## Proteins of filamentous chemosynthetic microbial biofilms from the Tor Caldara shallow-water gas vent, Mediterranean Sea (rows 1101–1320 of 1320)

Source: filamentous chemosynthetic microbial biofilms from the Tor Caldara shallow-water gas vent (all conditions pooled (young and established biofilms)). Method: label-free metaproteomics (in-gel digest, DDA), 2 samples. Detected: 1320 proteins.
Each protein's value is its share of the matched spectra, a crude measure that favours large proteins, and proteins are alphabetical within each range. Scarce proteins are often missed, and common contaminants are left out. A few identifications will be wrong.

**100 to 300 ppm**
NarX-like N-terminal domain-containing protein (A0A6S6TK35) from uncultured Sulfurovum
Succinate dehydrogenase flavoprotein subunit (Alvin_1961) [D3RUM6] from Allochromatium vinosum
Acetylglutamate kinase (argB) [A0A6S6S1U1] from uncultured Sulfurovum
Succinate--CoA ligase [ADP-forming] subunit beta, mitochondrial (At2g20420) [O82662] from Arabidopsis thaliana
Fucoxanthin-chlorophyll a/c light-harvesting protein (CYCCA115_LOCUS1338) [A0AAD2FBP9] from Cylindrotheca closterium
30S ribosomal protein S8, chloroplastic (CYCCA115_LOCUS2055) [A0AAD2FDJ6] from Cylindrotheca closterium
Vacuolar proton pump subunit B (CYCCA115_LOCUS6994) [A0AAD2FLD7] from Cylindrotheca closterium
ATP synthase subunit beta (CYCCA115_LOCUS750) [A0AAD2FFK7] from Cylindrotheca closterium
Cysteine--tRNA ligase (cysS) [Q31H54] from Hydrogenovibrio crunogenus
aspartate transaminase (D1114_00935) [A0AAX1URH0] from Cereibacter sphaeroides
2,3,4,5-tetrahydropyridine-2,6-dicarboxylate N-succinyltransferase (dapD) [D3RN86] from Allochromatium vinosum
GDP-mannose 4,6-dehydratase (gmd) [A0AA35XSI0] from Methylococcus capsulatus
Actin (GUITHDRAFT_166560) [L1IB26] from Guillardia theta
von Willebrand factor type A domain protein (HELGO_WM11269) [A0A6S6S2U2] from uncultured Sulfurovum
ATP-citrate (Pro-S-)-lyase, subunit 2 (EC) (HELGO_WM11347) [A0A6S6SH78] from uncultured Sulfurovum
Integral membrane protein (DedA homolog) (HELGO_WM11882) [A0A6S6SF49] from uncultured Sulfurovum
Short-chain dehydrogenase (HELGO_WM12626) [A0A6S6SCM8] from uncultured Sulfurovum
Putative helicase (HELGO_WM13275) [A0A6S6SKL6] from uncultured Sulfurovum
carboxypeptidase T (HELGO_WM16469) [A0A6S6SUN7] from uncultured Sulfurovum
3-deoxy-manno-octulosonate cytidylyltransferase (EC) (HELGO_WM17251) [A0A6S6SVN6] from uncultured Sulfurovum
CBS domain-containing protein (HELGO_WM18316) [A0A6S6TLS3] from uncultured Sulfurovum
Right handed beta helix domain-containing protein (HELGO_WM18368) [A0A6S6T3D7] from uncultured Sulfurovum
Sulfide dehydrogenase [flavocytochrome C] flavoprotein chain (EC) (HELGO_WM1838) [A0A6S6TVB0] from uncultured Sulfurovum
Uncharacterized protein (HELGO_WM18540) [A0A6S6TYF0] from uncultured Sulfurovum
histidine kinase (HELGO_WM19299) [A0A6S6TVD9] from uncultured Sulfurovum
Various polyols ABC transporter, ATP-binding component (HELGO_WM20056) [A0A6S6U8P3] from uncultured Thiotrichaceae
beta-lactamase (HELGO_WM2123) [A0A6S6S231] from uncultured Sulfurovum
6-carboxy-5,6,7,8-tetrahydropterin synthase (HELGO_WM2125) [A0A6S6SHL9] from uncultured Sulfurovum
Oligopeptide transport system permease protein (HELGO_WM2154) [A0A6S6S4Q3] from uncultured Sulfurovum
Pyruvate kinase (HELGO_WM22551) [A0A6S6TYW4] from uncultured Thiotrichaceae
Sulfate permease (HELGO_WM23273) [A0A6S6U6A7] from uncultured Sulfurovum
Ubiquinol cytochrome C oxidoreductase, cytochrome C1 subunit (HELGO_WM23673) [A0A6S6TL72] from uncultured Sulfurovum
Competence protein (HELGO_WM26974) [A0A6S6UAD8] from uncultured Sulfurovum
Outer membrane protein assembly factor BamA (HELGO_WM27061) [A0A6S6UEE0] from uncultured Sulfurovum
SSU ribosomal protein S1p (HELGO_WM3088) [A0A6S6SH96] from uncultured Sulfurovum
Na+/H+ antiporter (HELGO_WM31050) [A0A6S6RT50] from uncultured Sulfurovum
Prephenate/arogenate dehydrogenase domain-containing protein (HELGO_WM31582) [A0A6S6S168] from uncultured Sulfurovum
Peptidase M50 domain-containing protein (HELGO_WM33705) [A0A6S6S8T1] from uncultured Sulfurovum
Exonuclease SbcC (HELGO_WM3504) [A0A6S6SJA1] from uncultured Sulfurovum
Deoxyribonuclease YcfH (HELGO_WM36177) [A0A6S6SSE3] from uncultured Sulfurovum
UvrABC system protein A (HELGO_WM3627) [A0A6S6SU94] from uncultured Sulfurovum
Thioredoxin reductase (EC) (HELGO_WM3761) [A0A6S6TFD7] from uncultured Sulfurovum
Sulfur oxidation protein SoxB (HELGO_WM37886) [A0A6S6SWP1] from uncultured Thiotrichaceae
Delta-aminolevulinic acid dehydratase (HELGO_WM40340) [A0A6S6TS30] from uncultured Thiotrichaceae
Transposase (HELGO_WM43334) [A0A6S6T9G6] from uncultured Sulfurovum
Na(+)-linked D-alanine glycine permease (HELGO_WM5888) [A0A6S6SQQ3] from uncultured Sulfurovum
sulfate adenylyltransferase (HELGO_WM61380) [A0A6S6TP80] from uncultured Sulfurovum
UbiD family decarboxylase associated with menaquinone via futalosine (HELGO_WM6288) [A0A6S6TGB7] from uncultured Sulfurovum
Shikimate 5-dehydrogenase I alpha (EC) (HELGO_WM6533) [A0A6S6TAD6] from uncultured Sulfurovum
Uncharacterized protein (HELGO_WM6862) [A0A6S6SYA5] from uncultured Sulfurovum
RND transporter (HELGO_WM7085) [A0A6S6U0V5] from uncultured Sulfurovum
Sucrose phosphorylase (EC) (HELGO_WM749) [A0A6S6TG87] from uncultured Sulfurovum
Glycosyltransferase (HELGO_WM750) [A0A6S6U606] from uncultured Sulfurovum
Exopolyphosphatase (EC) (HELGO_WM8168) [A0A6S6T4E7] from uncultured Sulfurovum
Aspartokinase (HELGO_WM8331) [A0A6S6UG92] from uncultured Thiotrichaceae
Uncharacterized protein (HELGO_WM8700) [A0A6S6TXW7] from uncultured Sulfurovum
Transcriptional regulator, LysR family (HELGO_WM9102) [A0A6S6TW92] from uncultured Sulfurovum
Tetratricopeptide repeat protein (HELGO_WM9150) [A0A6S6TXU3] from uncultured Sulfurovum
Autolysis response regulater LytR (HELGO_WM9368) [A0A6S6UJD8] from uncultured Thiotrichaceae
BOX elements (HELGO_WM9841) [A0A6S6S5Z4] from uncultured Sulfurovum
ATP-dependent protease ATPase subunit HslU (hslU) [Q31IM3] from Hydrogenovibrio crunogenus
Cysteine desulfurase IscS (iscS) [A0AA35UH34] from Methylococcus capsulatus
2-dehydro-3-deoxyphosphooctonate aldolase (kdsA) [Q31G67] from Hydrogenovibrio crunogenus
Leucine--tRNA ligase (leuS) [A0ABZ2F5A7] from Methylococcus capsulatus
Leucine--tRNA ligase (leuS) [Q2SBE7] from Hahella chejuensis
Lysine--tRNA ligase (lysS) [Q2SL47] from Hahella chejuensis
tRNA-2-methylthio-N(6)-dimethylallyladenosine synthase (miaB) [A6QCD0] from Sulfurovum sp.
DNA-binding transcriptional regulator NtrC (ntrC) [Q31H71] from Hydrogenovibrio crunogenus
DNA polymerase I (polA) [A0ABZ2FAJ1] from Methylococcus capsulatus
Bifunctional purine biosynthesis protein PurH (purH) [Q30T52] from Sulfurimonas denitrificans
Phosphoribosylformylglycinamidine synthase subunit PurL (purL) [A0A6S6TVD6] from uncultured Sulfurovum
DNA repair protein RadA (radA) [A0A6S6S9L5] from uncultured Sulfurovum
Large ribosomal subunit protein bL21 (rplU) [A0A6S6THK3] from uncultured Sulfurovum
DNA-directed RNA polymerase subunit beta' (rpoC) [Q2S906] from Hahella chejuensis
Small ribosomal subunit protein uS3 (rpsC) [A0A6S6UCJ9] from uncultured Thiotrichaceae
Small ribosomal subunit protein uS12 (rpsL) [A0A6S6TR79] from uncultured Sulfurovum
Small ribosomal subunit protein uS14 (rpsN) [Q31IW9] from Hydrogenovibrio crunogenus
Succinate--CoA ligase (sucD) [Q31FV5] from Hydrogenovibrio crunogenus
Thioredoxin (Tcr_0127) [Q31JF0] from Hydrogenovibrio crunogenus
Delta-aminolevulinic acid dehydratase (Tcr_0154) [Q31JC3] from Hydrogenovibrio crunogenus
Enoyl-[acyl-carrier-protein] reductase (Tcr_1181) [Q31GE7] from Hydrogenovibrio crunogenus
Hercynine oxygenase (Tcr_1543) [Q31FD8] from Hydrogenovibrio crunogenus
PhoH-like protein (Tcr_1554) [Q31FC7] from Hydrogenovibrio crunogenus
Threonine--tRNA ligase (thrS) [Q31F14] from Hydrogenovibrio crunogenus
Anthranilate synthase component 1 (trpE) [A0A6S6U8V0] from uncultured Thiotrichaceae
Elongation factor Tu (tuf1) [Q2S8Z8] from Hahella chejuensis
Glucose-6-phosphate 1-dehydrogenase (zwf) [A0A6S6U651] from uncultured Sulfurovum

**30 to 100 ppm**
nicotinate-nucleotide diphosphorylase (carboxylating) (A0A6S6SQL9) from uncultured Sulfurovum
ADP,ATP carrier protein 2, mitochondrial (AAC2) [P40941] from Arabidopsis thaliana
Homoserine dehydrogenase (Alvin_2123) [D3RVB3] from Allochromatium vinosum
N-acetyl-gamma-glutamyl-phosphate reductase (argC) [A6Q9U8] from Sulfurovum sp.
N-acetyl-gamma-glutamyl-phosphate reductase (argC) [A0A6S6SY19] from uncultured Thiotrichaceae
Argininosuccinate synthase (argG) [Q2SCE5] from Hahella chejuensis
Argininosuccinate lyase (argH) [Q2SQ67] from Hahella chejuensis
Chorismate synthase (aroC) [Q31FE3] from Hydrogenovibrio crunogenus
ATP synthase subunit alpha, chloroplastic (atpA) [P56757] from Arabidopsis thaliana
Carbamoyl phosphate synthase large chain (carB) [A0A2W5S4D6] from Cereibacter sphaeroides
Chaperone protein ClpB (clpB) [A0A6S6U5B0] from uncultured Thiotrichaceae
ATP-dependent Clp protease proteolytic subunit (clpP) [Q31GF1] from Hydrogenovibrio crunogenus
40S ribosomal protein S18 (CYCCA115_LOCUS14322) [A0AAD2PV20] from Cylindrotheca closterium
2-isopropylmalate synthase (CYCCA115_LOCUS356) [A0AAD2CGB9] from Cylindrotheca closterium
Enoyl-[acyl-carrier-protein] reductase (NADH) (CYCCA115_LOCUS448) [A0AAD2FBX8] from Cylindrotheca closterium
Sulfate adenylyltransferase subunit 1 (cysN) [A6QB12] from Sulfurovum sp.
GTPase Era (era) [A0A6S6TVS3] from uncultured Sulfurovum
GDP-L-fucose synthase (fcl) [A0ABZ2F1L3] from Methylococcus capsulatus
Signal recognition particle protein (ffh) [Q2SL59] from Hahella chejuensis
GTP cyclohydrolase FolE2 (folE2) [A0A6S6SI00] from uncultured Thiotrichaceae
ATP-dependent zinc metalloprotease FtsH (ftsH) [Q30PY4] from Sulfurimonas denitrificans
Ferric uptake regulation protein (fur) [Q31FS3] from Hydrogenovibrio crunogenus
Bifunctional protein GlmU (glmU) [A0A6S6S9Q1] from uncultured Sulfurovum
Glutamate--tRNA ligase (gltX) [Q31GB2] from Hydrogenovibrio crunogenus
Serine hydroxymethyltransferase 1 (glyA1) [Q30R29] from Sulfurimonas denitrificans
Ribonucleoside-diphosphate reductase subunit beta (HCH_06928) [Q2S729] from Hahella chejuensis
Ribosome-associated heat shock protein implicated in the recycling of the 50S subunit (S4 paralog) (HELGO_WM10775) [A0A6S6SKL0] from uncultured Sulfurovum
Lipoprotein (HELGO_WM11336) [A0A6S6SC03] from uncultured Sulfurovum
Replicative DNA helicase (HELGO_WM12345) [A0A6S6SR94] from uncultured Sulfurovum
Modification methylase DsaV (EC) (HELGO_WM12636) [A0A6S6RYG5] from uncultured Sulfurovum
Glutamate Aspartate periplasmic binding protein GltI (TC 3.A.1.3.4) (HELGO_WM13489) [A0A6S6SZZ9] from uncultured Thiotrichaceae
N-linked glycosylation glycosyltransferase PglG (HELGO_WM14775) [A0A6S6T5V4] from uncultured Sulfurovum
Uncharacterized protein (HELGO_WM15041) [A0A6S6SXF3] from uncultured Sulfurovum
Probable ATP-binding protein YbiT (HELGO_WM15335) [A0A6S6TTT7] from uncultured Thiotrichaceae
TrkA domain protein (HELGO_WM16014) [A0A6S6STX7] from uncultured Sulfurovum
General secretion pathway protein C (HELGO_WM17172) [A0A6S6T2S8] from uncultured Sulfurovum
tRNA (5-methoxyuridine) 34 synthase (HELGO_WM18307) [A0A6S6TRV0] from uncultured Sulfurovum
Transcriptional modulator of MazE/toxin, MazF (HELGO_WM18681) [A0A6S6TS51] from uncultured Sulfurovum
Uncharacterized protein (HELGO_WM18691) [A0A6S6T6I8] from uncultured Sulfurovum
Succinyl-diaminopimelate desuccinylase (HELGO_WM19437) [A0A6S6TPN7] from uncultured Sulfurovum
Anaerobic dimethyl sulfoxide reductase chain B (EC) (HELGO_WM19994) [A0A6S6U815] from uncultured Thiotrichaceae
TRAP-type C4-dicarboxylate transport system, periplasmic component (HELGO_WM20431) [A0A6S6TJ95] from uncultured Sulfurovum
dTDP-glucose 4,6-dehydratase (HELGO_WM21040) [A0A6S6TX85] from uncultured Thiotrichaceae
Thioredoxin-like fold domain-containing protein (HELGO_WM22186) [A0A6S6TW46] from uncultured Sulfurovum
NADP-dependent malic enzyme (HELGO_WM22637) [A0A6S6TPA9] from uncultured Thiotrichaceae
Septum site-determining protein MinD (HELGO_WM22661) [A0A6S6U0N2] from uncultured Sulfurovum
Putative ATP/GTP-binding protein (HELGO_WM22884) [A0A6S6U8U6] from uncultured Thiotrichaceae
DNA 3'-5' helicase (HELGO_WM22926) [A0A6S6U5A0] from uncultured Sulfurovum
Cell division protein FtsH (EC) (HELGO_WM24844) [A0A6S6UF19] from uncultured Sulfurovum
Glycosyl transferase, group 1 (HELGO_WM24845) [A0A6S6U2U7] from uncultured Sulfurovum
FIG015547: peptidase, M16 family (HELGO_WM26384) [A0A6S6UIN1] from uncultured Thiotrichaceae
Rhodanese-like protein (HELGO_WM26417) [A0A6S6UBH9] from uncultured Sulfurovum
Glycosyltransferase (HELGO_WM27038) [A0A6S6UID9] from uncultured Thiotrichaceae
2-acylglycerophosphoethanolamine acyltransferase / acyl-acyl carrier protein synthetase (EC) (HELGO_WM27753) [A0A6S6RVG4] from uncultured Sulfurovum
Type I restriction-modification system, restriction subunit R (EC) (HELGO_WM2782) [A0A6S6SIY1] from uncultured Sulfurovum
Serine acetyltransferase (HELGO_WM27886) [A0A6S6S5N4] from uncultured Sulfurovum
ATPase AAA-type core domain-containing protein (HELGO_WM3385) [A0A6S6RZ65] from uncultured Sulfurovum
DUF302 domain-containing protein (HELGO_WM33929) [A0A6S6SCF7] from uncultured Sulfurovum
Thymidylate kinase (EC) (HELGO_WM39290) [A0A6S6SKM0] from uncultured Sulfurovum
NAD(+) synthase (glutamine-hydrolyzing) (HELGO_WM41384) [A0A6S6TB10] from uncultured Sulfurovum
Adenylyl-sulfate kinase (HELGO_WM4223) [A0A6S6ST37] from uncultured Sulfurovum
Transcription-repair coupling factor (HELGO_WM48000) [A0A6S6TPE6] from uncultured Sulfurovum
Porin domain-containing protein (HELGO_WM4980) [A0A6S6TLH4] from uncultured Sulfurovum
FMN-binding domain-containing protein (HELGO_WM4981) [A0A6S6TWS8] from uncultured Sulfurovum
UDP-N-acetylglucosamine 4,6-dehydratase (EC) (HELGO_WM51429) [A0A6S6TJE6] from uncultured Sulfurovum
Glutamine--tRNA ligase (HELGO_WM55255) [A0A6S6TRU7] from uncultured Sulfurovum
D-alanine--D-alanine ligase (HELGO_WM60766) [A0A6S6TZK6] from uncultured Sulfurovum
histidine kinase (HELGO_WM6154) [A0A6S6TWM9] from uncultured Sulfurovum
Carboxypeptidase regulatory-like domain-containing protein (HELGO_WM6243) [A0A6S6T564] from uncultured Sulfurovum
M18 family aminopeptidase (HELGO_WM6823) [A0A6S6T8R0] from uncultured Sulfurovum
Zinc ABC transporter, periplasmic-binding protein ZnuA (HELGO_WM6845) [A0A6S6T455] from uncultured Sulfurovum
TonB-dependent receptor (HELGO_WM71781) [A0A6S6RX58] from uncultured Sulfurovum
Outer membrane protein beta-barrel domain-containing protein (HELGO_WM7863) [A0A6S6TX97] from uncultured Sulfurovum
Endonuclease GajA/Old nuclease/RecF-like AAA domain-containing protein (HELGO_WM7865) [A0A6S6TIP6] from uncultured Sulfurovum
Uncharacterized protein (HELGO_WM7879) [A0A6S6T7G8] from uncultured Sulfurovum
dITP/XTP pyrophosphatase (HELGO_WM7899) [A0A6S6TTA1] from uncultured Sulfurovum
Transcription accessory protein (S1 RNA-binding domain) (HELGO_WM7908) [A0A6S6TN30] from uncultured Sulfurovum
Nitrate ABC transporter, ATP-binding protein (HELGO_WM8088) [A0A6S6TTV0] from uncultured Thiotrichaceae
DUF4139 domain-containing protein (HELGO_WM8119) [A0A6S6TE12] from uncultured Sulfurovum
malate dehydrogenase (quinone) (HELGO_WM8203) [A0A6S6UBF7] from uncultured Sulfurovum
Cysteine synthase (HELGO_WM83582) [A0A6S6SFT0] from uncultured Sulfurovum
Sulfite reduction-associated complex DsrMKJOP iron-sulfur protein DsrO (=HmeA) (HELGO_WM8871) [A0A6S6UER5] from uncultured Thiotrichaceae
Excinuclease ABC subunit B (HELGO_WM89078) [A0A6S6SPP2] from uncultured Sulfurovum
Nucleoside-diphosphate-sugar epimerase (HELGO_WM905) [A0A6S6U339] from uncultured Sulfurovum
DNA translocase FtsK (HELGO_WM9217) [A0A6S6UL37] from uncultured Thiotrichaceae
Aminopeptidase N (HELGO_WM9260) [A0A6S6TSU0] from uncultured Sulfurovum
DUF4331 domain-containing protein (HELGO_WM9298) [A0A6S6UD45] from uncultured Sulfurovum
Cell division protein FtsH (EC) (HELGO_WM94797) [A0A6S6SB97] from uncultured Sulfurovum
ATP-dependent RNA helicase RhlE (HELGO_WM95272) [A0A6S6SY29] from uncultured Sulfurovum
Folate-dependent protein for Fe/S cluster synthesis/repair in oxidative stress (HELGO_WM9567) [A0A6S6ULK7] from uncultured Thiotrichaceae
RNA-binding protein Hfq (hfq) [A0A6S6TLD9] from uncultured Thiotrichaceae
Imidazoleglycerol-phosphate dehydratase (hisB) [A0A6S6S8C6] from uncultured Sulfurovum
Histidine--tRNA ligase (hisS) [Q31I05] from Hydrogenovibrio crunogenus
Bifunctional protein HldE (hldE) [Q31IC2] from Hydrogenovibrio crunogenus
Dihydroxy-acid dehydratase (ilvD) [Q31I28] from Hydrogenovibrio crunogenus
Translation initiation factor IF-2 (infB) [Q31GK5] from Hydrogenovibrio crunogenus
Oxidoreductase (MCNOR_2877) [A0AA35XW12] from Methylococcus capsulatus
1,4-dihydroxy-6-naphtoate synthase (mqnD) [A0A6S6SXB8] from uncultured Sulfurovum
NADH dehydrogenase subunit 7 (nad7) [A0A2U9GIZ5] from Cylindrotheca closterium
Transcription antitermination protein NusB (nusB) [A0A6S6TQ95] from uncultured Sulfurovum
DNA topoisomerase 4 subunit A (parC) [Q31IP3] from Hydrogenovibrio crunogenus
Cytochrome b6 (petB) [A0A023HAF6] from Cylindrotheca closterium
Gamma-glutamyl phosphate reductase (proA) [Q2SA27] from Hahella chejuensis
Gamma-glutamyl phosphate reductase (proA) [A0AA35Y1U7] from Methylococcus capsulatus
Glutamate 5-kinase (proB) [A0A6S6U6J8] from uncultured Sulfurovum
Amidophosphoribosyltransferase (purF) [Q31HG9] from Hydrogenovibrio crunogenus
Formate-dependent phosphoribosylglycinamide formyltransferase (purT) [A6Q6K6] from Sulfurovum sp.
Dihydroorotate dehydrogenase (pyrD) [Q31E83] from Hydrogenovibrio crunogenus
Uridylate kinase (pyrH) [A6QB35] from Sulfurovum sp.
Ribulose bisphosphate carboxylase small subunit 2B, chloroplastic (RBCS-2B) [P10797] from Arabidopsis thaliana
Large ribosomal subunit protein uL6 (rplF) [A6QCR3] from Sulfurovum sp.
Large ribosomal subunit protein bL17 (rplQ) [Q31IV7] from Hydrogenovibrio crunogenus
Large ribosomal subunit protein bL20 (rplT) [A6Q693] from Sulfurovum sp.
Small ribosomal subunit protein uS19 (rpsS) [A0ABZ2F8U5] from Methylococcus capsulatus
Ribosomal RNA small subunit methyltransferase H (rsmH) [A0A6S6TNR8] from uncultured Sulfurovum
Protein translocase subunit SecA (secA) [Q31I38] from Hydrogenovibrio crunogenus
Methionine synthase (Tcr_0172) [Q31JA5] from Hydrogenovibrio crunogenus
Superoxide dismutase (Tcr_0237) [Q31J40] from Hydrogenovibrio crunogenus
Citrate synthase (Tcr_0350) [Q31IS7] from Hydrogenovibrio crunogenus
Alpha-1,4 glucan phosphorylase (Tcr_0513) [Q31IB4] from Hydrogenovibrio crunogenus
NADH-quinone oxidoreductase (Tcr_0823) [Q31HF4] from Hydrogenovibrio crunogenus
Cytochrome b (Tcr_0992) [Q31GY6] from Hydrogenovibrio crunogenus
Acetyltransferase component of pyruvate dehydrogenase complex (Tcr_1002) [Q31GX6] from Hydrogenovibrio crunogenus
Assimilatory nitrite reductase (NAD(P)H) large subunit (Tcr_1157) [Q31GH1] from Hydrogenovibrio crunogenus
Sulfide-quinone reductase (Tcr_1170) [Q31GF8] from Hydrogenovibrio crunogenus
phosphomannomutase (Tcr_1677) [Q31F04] from Hydrogenovibrio crunogenus
Probable chromosome-partitioning protein ParB (Tcr_2174) [Q31DL1] from Hydrogenovibrio crunogenus
histidine kinase (Tcr_2180) [Q31DK5] from Hydrogenovibrio crunogenus
Methyl-accepting chemotaxis protein TlpB (tlpB) [A0ABD7CBB0] from Helicobacter pylori
DNA topoisomerase 1 (topA) [Q31J81] from Hydrogenovibrio crunogenus
Elongation factor Tu, mitochondrial (TUFA) [Q9ZT91] from Arabidopsis thaliana
Elongation factor Tu, chloroplastic (tufA) [A0A023HCA0] from Cylindrotheca closterium
Multifunctional fusion protein (ureD) [A0A6S6TTZ1] from uncultured Thiotrichaceae